PA14_18080 – Putative transcriptional regulator, TetR family, Pseudomonas aeruginosa

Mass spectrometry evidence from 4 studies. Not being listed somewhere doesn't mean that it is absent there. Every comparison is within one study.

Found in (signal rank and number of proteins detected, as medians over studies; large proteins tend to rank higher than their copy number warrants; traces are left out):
- cultured cells — rank 1300 of 2800 (3 studies, 1100 to 1900)

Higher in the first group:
- 3 h vs 1 h of growth — Pseudomonas aeruginosa PA14 liquid cultures — 1.7-fold (n=4)

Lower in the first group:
- nutrient-replete growth vs 48 h nitrogen starvation — Pseudomonas aeruginosa UCBPP-PA14 cells in MOPS minimal medium — 1.6-fold (n=4)